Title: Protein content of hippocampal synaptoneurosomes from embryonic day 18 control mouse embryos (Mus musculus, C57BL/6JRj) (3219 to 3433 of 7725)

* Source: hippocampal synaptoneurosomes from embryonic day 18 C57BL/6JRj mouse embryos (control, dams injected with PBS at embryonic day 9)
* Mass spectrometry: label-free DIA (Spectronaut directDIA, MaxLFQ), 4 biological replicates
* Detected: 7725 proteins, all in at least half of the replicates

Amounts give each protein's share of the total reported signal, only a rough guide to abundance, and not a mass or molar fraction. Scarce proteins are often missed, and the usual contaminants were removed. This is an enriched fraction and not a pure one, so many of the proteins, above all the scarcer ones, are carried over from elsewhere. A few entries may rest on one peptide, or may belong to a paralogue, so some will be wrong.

Gene name	Share (ppm)	Annotated in
Snph	31	membrane and synapse
Mrps14	31	mitochondrion
Foxg1	31	nucleus
Rabif	31	
Pars2	31	mitochondrion
Ufd1	31	nucleus and cytoplasm
Sv2b	31	cytoplasmic vesicle and secretory vesicle
Wdr6	31	cytoplasm
Bri3	31	lysosome and cytoplasm
Ugp2	31	cytoplasm
Fgfr1	31	cell membrane and nucleus
Glb1	31	lysosome
Uba5	31	cytoplasm and nucleus
Sema4a	31	cell membrane
Pnkp	31	nucleus
Slc29a4	31	cell membrane and apical cell membrane
Eral1	31	mitochondrion
Nt5c2	31	cytoplasm and cytosol
Pcm1	31	cytoplasm and cytoskeleton
Pum1	31	cytoplasm and p-body
Snn	31	mitochondrion
Galnt7	31	Golgi
Tnpo2	31	cytoplasm and nucleus
Fam171b	31	cytoplasmic granule and membrane
Xrn2	31	nucleus and nucleolus
Dmac2l	31	mitochondrion
Serpine2	31	secreted and extracellular space
Tmem131l	31	cell membrane and endoplasmic reticulum
Gria4	31	cell membrane and postsynaptic cell membrane
Dock4	31	cell membrane and cytoplasm
Sc5d	31	endoplasmic reticulum
Gan	31	cytoplasm and cytoskeleton
Polg2	31	mitochondrion
Gfm2	31	mitochondrion
Shisa9	31	cell projection and dendritic spine membrane
Minpp1	31	endoplasmic reticulum and secreted
Znf512	31	nucleus
Adck5	31	membrane
Atg3	31	cytoplasm
Leprotl1	31	membrane
Msi2	31	cytoplasm
Sema4g	31	cell membrane
Lmtk2	31	membrane
Wdr5	31	nucleus
Vcan	31	secreted and extracellular space
Pianp	31	membrane
Ncbp1	31	nucleus and cytoplasm
Stoml1	31	membrane and cytoplasmic vesicle
Pten	31	cytoplasm and nucleus
Epn3	31	cytoplasm and cell cortex
Slc23a2	31	cell membrane
Nfix	31	nucleus
Nck1	31	cytoplasm and endoplasmic reticulum
Mtmr1	31	cell membrane and cytoplasm
Srsf4	31	nucleus
Gorasp1	31	Golgi
Rnf114	30	cytoplasm and nucleus
Prkaa1	30	cytoplasm and nucleus
Tgoln2	30	cell membrane and Golgi
Arhgap39	30	nucleus
Cpt1c	30	synapse and cell projection
Scd2	30	endoplasmic reticulum and microsome membrane
Naa35	30	cytoplasm
Tm2d3	30	membrane
Ccdc9	30	
Anxa7	30	
Atl3	30	endoplasmic reticulum
Dut	30	nucleus
Tcerg1	30	nucleus
Qrsl1	30	mitochondrion
Lzic	30	
Dscaml1	30	cell membrane and synapse
Arfgef1	30	cytoplasm and perinuclear region
Ndufaf7	30	mitochondrion
Plxnd1	30	cell membrane and cell projection
Phyhipl	30	
Galk1	30	
Rgs12	30	nucleus and cytoplasm
Chchd4	30	mitochondrion
Hspa14	30	cytoplasm and cytosol
Trappc10	30	Golgi
Pdcl3	30	cytoplasm and perinuclear region
Hyal2	30	cell membrane
Slc6a15	30	membrane
Tmem150c	30	cell membrane and lysosome
Madd	30	cell membrane and cytoplasm
Jak2	30	endomembrane system and cytoplasm
Sptlc2	30	endoplasmic reticulum
Smarce1	30	nucleus
Ctdnep1	30	endoplasmic reticulum and nucleus
Rida	30	cytoplasm and nucleus
Slc25a33	30	mitochondrion
Nme4	30	mitochondrion
Astn1	30	cell membrane and perikaryon
Rusf1	30	membrane
Metap2	30	cytoplasm
Vps39	30	cytoplasm and lysosome
Q8VE95	30	
Plppr1	30	cell membrane and cell projection
Tmem104	30	membrane
Mospd2	30	endoplasmic reticulum
Mtmr9	30	cytoplasm and cell projection
Bltp1	30	cell membrane and endoplasmic reticulum
Sco2	30	mitochondrion
Ccm2	30	cytoplasm
Dpf1	30	cytoplasm and nucleus
Rbm26	30	
Rnf126	30	cytoplasm and nucleus
Rtn4ip1	30	mitochondrion
Ccdc22	30	endosome and cytoplasm
Arrb1	29	cytoplasm and nucleus
Scn3b	29	cell membrane
Mms19	29	nucleus and cytoplasm
Ppp6c	29	mitochondrion and cytoplasm
Mrto4	29	nucleus and nucleolus
Megf8	29	membrane
Dnajb12	29	endoplasmic reticulum and nucleus
Abhd16b	29	
Slain2	29	cytoplasm and cytoskeleton
B4gat1	29	Golgi
Acp6	29	mitochondrion
Grb10	29	cytoplasm
Rc3h2	29	cytoplasm and p-body
Rex1bd	29	
Heatr5b	29	cytoplasm and perinuclear region
Rnpep	29	secreted
Sema4d	29	cell membrane
Adra2a	29	cell membrane
Grcc10	29	cytoplasm
Selenom	29	cytoplasm and perinuclear region
Rabl3	29	
Vps36	29	cytoplasm and endosome
Pet100	29	membrane and mitochondrion
Hnrnpul1	29	nucleus
Marchf1	29	cytoplasmic vesicle membrane and late endosome membrane
Selenoo	29	mitochondrion
Spast	29	membrane and endoplasmic reticulum
Yif1b	29	endoplasmic reticulum and Golgi
Zdhhc5	29	cell membrane
Sybu	29	Golgi
Cope	29	cytoplasm and Golgi
Snx1	29	endosome membrane and Golgi
Soat1	29	endoplasmic reticulum
Atcay	29	cell projection and axon
Myo1c	29	cytoplasm and nucleus
Naa10	29	cytoplasm and nucleus
Mtrfr	29	mitochondrion
Slitrk5	29	membrane
Vps52	29	Golgi and endosome membrane
Tafa5	29	secreted
Snrnp70	29	nucleus and nucleoplasm
Pdlim4	29	cytoplasm and cytoskeleton
Mtus2	29	cytoplasm and cytoskeleton
Cox19	29	cytoplasm and cytosol
Rbm12	29	nucleus
Rbm4	29	nucleus and nucleolus
Isca1	29	mitochondrion
Mindy2	29	
Cnst	29	cell membrane and Golgi
Cdkl4	29	cytoplasm
Lifr	29	cell membrane and secreted
Abcg2	29	cell membrane and apical cell membrane
Snrpd1	29	cytoplasm and cytosol
Fzd3	29	membrane and cell membrane
Rabl6	29	nucleus and cytoplasm
Mrps24	29	mitochondrion
Exoc6b	29	
Pla2g15	29	secreted and lysosome
Gabra2	29	postsynaptic cell membrane and cell membrane
Ogfod3	29	membrane
Neurl4	29	cytoplasm and cytoskeleton
Nop2	29	nucleus and nucleolus
Pdcd6	29	endoplasmic reticulum and cytoplasmic vesicle
Cuedc1	29	
Scn2a	29	cell membrane
Cox18	28	mitochondrion
Iqgap1	28	cell membrane and nucleus
Cdk2ap1/Cdk2ap2	28	nucleus and chromosome
Ube2e1	28	nucleus
Rfc3	28	nucleus
Pum2	28	cytoplasm and cytoplasmic granule
Lrrfip2	28	
Lig1	28	nucleus
Pgp	28	
Rnf11	28	early endosome and recycling endosome
Sart3	28	nucleus and nucleoplasm
Tsnax	28	cytoplasm and perinuclear region
Sec23b	28	cytoplasmic vesicle and copii-coated vesicle membrane
Kifap3	28	
Lyar	28	nucleus and nucleolus
Tefm	28	mitochondrion
Araf	28	
Commd6	28	nucleus and cytoplasm
Golt1b	28	Golgi
Coro7	28	Golgi and cytoplasmic vesicle
Pelo	28	cytoplasm
Plekha6	28	
Lrp11	28	membrane
Ears2	28	mitochondrion
Grik3	28	cell membrane and postsynaptic cell membrane
Mfsd10	28	nucleus and cell membrane
Podxl	28	apical cell membrane and cell projection
Mrps18a	28	mitochondrion
Pde1b	28	cytoplasm and cytosol
Man2a2	28	Golgi
Srp9	28	cytoplasm
Chmp1a	28	cytoplasm and endosome membrane
Mical1	28	cytoplasm and cytoskeleton
Sqstm1	28	cytoplasmic vesicle and autophagosome
Gga1	28	Golgi and endosome membrane
Igdcc4	28	cell membrane
Rab3gap2	28	cytoplasm and endoplasmic reticulum
Edem3	28	endoplasmic reticulum
Macrod2	28	nucleus
Echdc1	28	cytoplasm and cytosol